Pseudomonas aeruginosa CDP-diacylglycerol--glycerol-3-phosphate 3-phosphatidyltransferase (pgsA)

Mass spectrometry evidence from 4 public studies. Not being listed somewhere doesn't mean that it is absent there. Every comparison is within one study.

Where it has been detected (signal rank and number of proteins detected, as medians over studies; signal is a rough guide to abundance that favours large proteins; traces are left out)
• cultured cells (Pseudomonas aeruginosa with Pseudomonas phage phiKZ): no. 1400 of 2700 (1 study)
• cultured cells: no. 2200 of 4300 (2 studies, 1700 to 2700)
• cultured cells (Pseudomonas aeruginosa with Pseudomonas phage WCHPA-P1): no. 2300 of 3400 (1 study)